== Acetyl-coenzyme A synthetase (CHLRE_07g353450v5), Chlamydomonas reinhardtii ==

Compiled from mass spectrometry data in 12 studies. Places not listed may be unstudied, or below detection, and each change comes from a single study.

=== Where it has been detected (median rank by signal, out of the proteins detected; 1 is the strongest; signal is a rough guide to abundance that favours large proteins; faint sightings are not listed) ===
  cultured cells  rank 64 of 2700 (10 studies, middle half 47 to 200)

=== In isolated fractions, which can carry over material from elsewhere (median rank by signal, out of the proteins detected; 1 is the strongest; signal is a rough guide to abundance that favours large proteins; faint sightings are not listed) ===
  cultured cells, membranes  rank 13 of 1800 (1 study)
  cultured cells, thylakoids  rank 53 of 2200 (1 study)